== Mus musculus Pcna Proliferating cell nuclear antigen (entries 1 to 245 of 491) ==

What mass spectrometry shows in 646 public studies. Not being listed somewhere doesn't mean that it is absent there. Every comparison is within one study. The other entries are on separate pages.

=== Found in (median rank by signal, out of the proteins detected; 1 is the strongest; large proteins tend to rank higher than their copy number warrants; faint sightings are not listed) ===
activated splenocytes  #38 of 5000 (1 study)
N9 microglia  #63 of 6300 (1 study)
GT1-7 cells  #49 of 3700 (1 study)
neocortex  #60 of 5100 (1 study)
Ba/F3 cells  #68 of 4900 (3 studies, 56 to 96)
retinal progenitor cells  #69 of 4700 (1 study)
lymph node T cells  #84 of 7000 (1 study)
MEF cells  #76 of 5100 (1 study)
lung adenocarcinoma cells  #81 of 5500 (1 study)
CLU177 cells  #70 of 4100 (1 study)
IMG microglial cells  #100 of 7700 (2 studies, 38 to 160)
pluripotent stem cells  #98 of 7000 (1 study)
cytotoxic T cells  #95 of 6600 (5 studies, 75 to 120)
somites  #110 of 7500 (1 study)
bone marrow pro/pre-B cells  #87 of 4200 (1 study)
anterior presomitic mesoderm  #120 of 7500 (1 study)
posterior presomitic mesoderm  #120 of 7400 (1 study)
spermatocytes  #120 of 7000 (1 study)
preCFU-E bone marrow progenitors  #100 of 4400 (1 study)
BMA3.1A7 cells  #120 of 5500 (1 study)
T-cell blasts  #110 of 4100 (1 study)
forearm bone  #130 of 6400 (1 study)
hematopoietic progenitor cells  #140 of 6600 (1 study)
thymus  #150 of 7800 (3 studies, 100 to 180)
mIMCD-3 cells  #120 of 5100 (2 studies, 110 to 140)
pre-B cells  #97 of 3000 (2 studies, 60 to 130)
ML-1 cells  #150 of 7000 (1 study)
AML cells  #140 of 5600 (1 study)
preMegE bone marrow progenitors  #120 of 4200 (1 study)
γδT17 cells  #140 of 6100 (1 study)
MutuDC cells  #150 of 6400 (1 study)
KPK cells  #110 of 3700 (1 study)
pancreatic cancer organoids  #140 of 5100 (1 study)
gastruloids  #140 of 5000 (1 study)
J774A.1 cells  #110 of 3200 (2 studies, 31 to 190)
leukemia stem cells  #150 of 6100 (2 studies, 130 to 170)
pelvis  #160 of 6100 (1 study)
head  #160 of 5800 (1 study)
CT26 cells  #96 of 2100 (1 study)
Hoxb8 progenitor cells  #140 of 4800 (1 study)
MII oocytes  #150 of 5200 (3 studies, 150 to 350)
neuroblastoma tumor  #200 of 8200 (2 studies, 160 to 230)
pancreatic epithelial cells  #170 of 5400 (1 study)
RAW264.7 cells  #140 of 3800 (6 studies, 71 to 1800)
RAW264.7 cells (Mus musculus with Streptococcus suis)  #120 of 2800 (1 study)
activated T cells  #110 of 2300 (1 study)
C2C12 cells  #190 of 6100 (2 studies, 150 to 220)
LLC cells  #180 of 5500 (1 study)
BV-2 cells  #190 of 6000 (5 studies, 150 to 840)
CGR8 cells  #190 of 6000 (1 study)
embryonic stem cells  #170 of 4900 (26 studies, middle half 120 to 190)
fetal liver HSPCs  #150 of 3800 (1 study)
embryo head  #210 of 7400 (1 study)
blood progenitor cells  #220 of 8300 (1 study)
hepatoma cells  #240 of 8600 (1 study)
calvaria  #170 of 4600 (1 study)
CD8+ T cells  #210 of 6500 (15 studies, middle half 120 to 270)
macrophages  #200 of 5500 (2 studies, 110 to 290)
small cell lung cancer cells  #200 of 5700 (1 study)
bone marrow stromal cells  #77 of 800 (1 study)
pancreatic cancer cells  #240 of 7100 (1 study)
embryo  #210 of 5400 (2 studies, 120 to 310)
B16 cells  #220 of 5600 (1 study)
Th17 cells  #200 of 4600 (2 studies, 180 to 220)
Hepa 1-6 cells  #230 of 6100 (2 studies, 180 to 280)
Hoxb8-FL cells  #150 of 2600 (1 study)
kidney medullary cells  #200 of 4200 (1 study)
MPC3 cells  #150 of 2500 (1 study)
blastocyst  #200 of 4200 (5 studies, 110 to 300)
NIH-3T3 cells  #200 of 4100 (10 studies, middle half 130 to 240)
embryonic cerebral cortex  #250 of 6200 (2 studies, 240 to 270)
T cells  #230 of 5100 (4 studies, 72 to 520)
spinal cord macrophages  #300 of 8400 (1 study)
cortical projection neurons  #120 of 1400 (1 study)
AML12 cells  #210 of 4100 (3 studies, 170 to 440)
Th2 cells  #290 of 7200 (2 studies, 250 to 330)
immortalized macrophages  #200 of 3400 (2 studies, 120 to 280)
spinal cord neural stem cells  #260 of 5400 (1 study)
late 2-cell embryo  #260 of 5200 (2 studies, 140 to 380)
tenocytes  #290 of 6200 (1 study)
neural stem cells  #220 of 3600 (4 studies, 150 to 910)
bone marrow  #190 of 2600 (5 studies, 120 to 240)
NCU10K cells  #220 of 3600 (1 study)
spermatogonia  #290 of 5900 (2 studies, 260 to 330)
fibroblasts  #300 of 6400 (2 studies, 140 to 470)
late 1-cell embryo  #280 of 5200 (2 studies, 160 to 400)
LSK hematopoietic stem and progenitor cells  #150 of 1500 (1 study)
B16-F10 cells  #340 of 7400 (1 study)
iKras PDAC cells  #280 of 5100 (1 study)
cortical thymic epithelial cells  #220 of 2900 (1 study)
immortalized bone marrow-derived macrophages  #270 of 4400 (5 studies, 42 to 600)
E0771 cells  #320 of 6000 (1 study)
Pfa1 cells  #260 of 4100 (1 study)
bone marrow-derived macrophages  #250 of 3600 (13 studies, middle half 190 to 280)
3T3-L1 adipocytes  #230 of 3000 (1 study)
1-cell embryo  #190 of 2000 (2 studies, 150 to 230)
intestinal organoids  #300 of 4600 (3 studies, 280 to 320)
lineage-negative bone marrow cells  #280 of 4000 (1 study)
embryonic fibroblasts  #320 of 4800 (26 studies, middle half 180 to 530)
TtT/GF cells  #200 of 2000 (1 study)
activated B cells  #400 of 7800 (2 studies, 310 to 500)
8-cell embryo  #200 of 1900 (4 studies, 150 to 250)
monocytic MDSCs  #200 of 1900 (1 study)
morula  #230 of 2400 (4 studies, 140 to 340)
cardiac outflow tract  #370 of 6200 (1 study)
2-cell embryo  #200 of 1800 (2 studies, 160 to 240)
4-cell embryo  #200 of 1700 (4 studies, 140 to 230)
natural killer cells  #320 of 4600 (2 studies, 150 to 490)
induced regulatory T cells  #300 of 3800 (1 study)
KP-1 cells  #290 of 3600 (1 study)
full-grown oocytes  #280 of 3200 (2 studies, 230 to 320)
lung tumor  #350 of 5000 (2 studies, 230 to 480)
bone marrow inflammatory monocytes  #410 of 6700 (1 study)
MIN6 cells  #390 of 5600 (2 studies, 210 to 560)
bone marrow monocytes  #340 of 4100 (1 study)
femur  #330 of 3700 (2 studies, 130 to 520)
mast cells  #450 of 6600 (1 study)
Hoxb8-derived macrophages  #400 of 5100 (2 studies, 360 to 430)
hematopoietic stem cells  #220 of 1500 (3 studies, 100 to 250)
CD4+ T cells  #460 of 6100 (9 studies, middle half 86 to 600)
B cells  #460 of 6000 (3 studies, 33 to 1000)
Neuro-2a cells  #440 of 5200 (4 studies, 420 to 440)
metaphase II oocytes  #250 of 1600 (1 study)
RIL-175 cells  #260 of 1900 (1 study)
ovary  #510 of 6900 (2 studies, 280 to 740)
Pfa1 embryonic fibroblasts  #280 of 1900 (1 study)
spleen  #500 of 6100 (13 studies, middle half 340 to 600)
C2C12 myoblasts  #270 of 1700 (1 study)
bEnd.3 cells  #470 of 5300 (2 studies, 300 to 640)
mammary tumor cells  #340 of 2800 (2 studies, 220 to 460)
colon (Mus musculus with Citrobacter rodentium)  #450 of 4700 (1 study)
tail tendon  #320 of 2300 (1 study)
LM3 cells  #500 of 5800 (1 study)
skin fibroblasts  #500 of 5400 (1 study)
neural progenitor cells  #330 of 2400 (3 studies, 59 to 410)
oocytes and preimplantation embryos  #350 of 2600 (1 study)
preosteoclasts  #520 of 5600 (1 study)
NSC-34 cells  #570 of 6300 (1 study)
muscle satellite cells  #380 of 2700 (1 study)
back skin  #450 of 3600 (1 study)
germinal vesicle oocytes  #460 of 3800 (2 studies, 300 to 630)
oocytes  #420 of 2800 (6 studies, 140 to 640)
renal proximal tubule cells  #380 of 2000 (1 study)
cortical neurons (Mus musculus with West Nile virus)  #580 of 4800 (1 study)
intestinal crypts  #510 of 3800 (2 studies, 290 to 740)
spleen B cells  #650 of 5900 (2 studies, 600 to 700)
MH22a cells  #680 of 6300 (1 study)
naive CD8+ T cells  #590 of 4700 (2 studies, 430 to 760)
lens  #480 of 3100 (2 studies)
Y1 cells  #500 of 3400 (1 study)
activated CD4+ T cells  #590 of 4600 (2 studies, 440 to 740)
Renca cells  #260 of 920 (1 study)
testis  #670 of 5500 (8 studies, middle half 410 to 970)
cancer-associated fibroblasts  #670 of 5500 (1 study)
forepaw  #530 of 3500 (1 study)
spleen T cells  #520 of 3300 (1 study)
Hoxb8-derived neutrophils  #570 of 3900 (1 study)
primary myoblasts  #660 of 5000 (2 studies, 340 to 980)
cochlea  #340 of 1300 (1 study)
gonadal white adipocytes  #820 of 7600 (1 study)
blood basophils  #570 of 3700 (1 study)
muscle stem cells  #730 of 5900 (2 studies, 290 to 1200)
bone marrow neutrophils  #590 of 3700 (4 studies, 200 to 960)
bone marrow-derived dendritic cells  #530 of 2900 (2 studies, 320 to 740)
lung tumor-derived cells  #430 of 1800 (1 study)
mini-oocytes  #790 of 6000 (1 study)
cultured microglia  #860 of 7000 (1 study)
pericytes  #740 of 5000 (1 study)
cortical cultures (Mus musculus with Human alphaherpesvirus 1)  #670 of 4100 (1 study)
calvarial osteoblasts  #730 of 4800 (1 study)
round spermatids  #840 of 6100 (2 studies, 680 to 1000)
osteoclasts  #630 of 3400 (1 study)
cortical cultures  #560 of 2700 (2 studies, 430 to 680)
J774A.1 cells (Mus musculus with Mycobacterium smegmatis)  #220 of 430 (1 study)
intestinal epithelial cells  #920 of 7300 (1 study)
jejunum  #800 of 5400 (3 studies, 490 to 2000)
stomach  #970 of 7700 (3 studies, 530 to 1700)
peritoneal macrophages  #930 of 6800 (1 study)
colon crypt stem cells  #460 of 1600 (1 study)
alveolar macrophages  #740 of 4000 (1 study)
splenic red pulp macrophages  #960 of 6400 (1 study)
bone marrow myeloid cells  #210 of 300 (1 study)
Paneth cells  #840 of 4600 (1 study)
granulosa cells  #700 of 3200 (1 study)
bone marrow-derived dendritic cells (Mus musculus with Murine coronavirus)  #630 of 2600 (1 study)
cortical astrocytes  #1000 of 6500 (1 study)
intestine  #1000 of 6000 (4 studies, 410 to 1400)
Paneth cells (Mus musculus with Salmonella enterica)  #900 of 4600 (1 study)
synovial fluid  #600 of 2000 (1 study)
peritoneal exudate cells  #940 of 4700 (1 study)
lymph node fibroblastic reticular cells  #720 of 2800 (1 study)
kidney abscess (Mus musculus with Staphylococcus aureus)  #640 of 2100 (1 study)
C2C12 myotubes  #850 of 3700 (4 studies, 430 to 1600)
paw skin  #1200 of 6900 (2 studies, 840 to 1500)
EpH4 cells  #590 of 1800 (1 study)
skin  #720 of 2600 (3 studies, 360 to 800)
skeletal muscle  #1000 of 5100 (4 studies, 720 to 2200)
abscess interface (Mus musculus with Staphylococcus aureus)  #700 of 2200 (1 study)
colon  #860 of 3300 (12 studies, middle half 690 to 1000)
colon absorptive progenitor cells  #610 of 1600 (1 study)
liver sinusoidal endothelial cells  #1300 of 6500 (1 study)
large intestine  #1300 of 7300 (1 study)
splenic CD4+ T cells  #640 of 1700 (1 study)
colon epithelium (Mus musculus with Citrobacter rodentium)  #1300 of 6300 (1 study)
marginal zone B cells  #1100 of 4900 (1 study)
splenic marginal zone B cells  #1100 of 4900 (1 study)
small intestine  #1200 of 6000 (2 studies, 1100 to 1400)
cortical neurons  #1200 of 5500 (7 studies, 450 to 4400)
kidney glomerulus  #1600 of 8800 (1 study)
peritoneal mast cells  #1200 of 4700 (1 study)
small intestine epithelium  #1100 of 4200 (2 studies, 590 to 1700)
ileum  #1100 of 3800 (2 studies, 840 to 1300)
naive CD4+ T cells  #1000 of 3500 (4 studies, 950 to 1300)
type II pneumocytes  #720 of 1600 (1 study)
colon secretory progenitor cells  #610 of 1100 (1 study)
blood plasma  #920 of 2400 (1 study)
thoracic aorta  #1700 of 7900 (1 study)
proximal colon  #1500 of 5900 (1 study)
distal colon  #1500 of 6000 (1 study)
alveolar type 2 cells  #1200 of 3700 (1 study)
dorsal root ganglion macrophages  #870 of 1900 (1 study)
muscle-tendon junction  #1200 of 3400 (1 study)
blood myeloid cells  #1600 of 6000 (1 study)
sublingual gland  #1300 of 3900 (1 study)
forebrain  #1800 of 7600 (1 study)
liver-recruited macrophages  #1400 of 4600 (1 study)
cecum  #1300 of 4200 (1 study)
hepatocellular carcinoma tumor  #690 of 1100 (1 study)
reprogrammed hepatocytes  #1300 of 3800 (1 study)
forebrain excitatory neurons  #1500 of 4700 (1 study)
inhibitory forebrain neurons  #1300 of 3800 (1 study)
lung  #1600 of 5700 (19 studies, middle half 1100 to 1800)
spinal cord stem cell cultures  #1500 of 4900 (1 study)
microglia  #1600 of 5200 (9 studies, middle half 1200 to 1900)
colon epithelial cells  #1500 of 4700 (5 studies, 250 to 1900)
bone marrow-derived macrophages (Mus musculus with Mycobacterium avium)  #1000 of 2100 (1 study)
pancreas  #1900 of 7000 (3 studies, 1700 to 2900)
ascites  #900 of 1500 (2 studies, 550 to 1300)
lung fibroblasts  #2000 of 7100 (1 study)
sciatic nerve  #1700 of 5200 (4 studies, 1400 to 2300)
peripheral nerve  #1300 of 2900 (1 study)
mesangial cells  #1500 of 3500 (1 study)
hippocampal neurons  #2200 of 7300 (2 studies, 1900 to 2400)
glomerulus  #2000 of 6100 (3 studies, 1400 to 2300)
kidney cortex  #1100 of 1800 (1 study)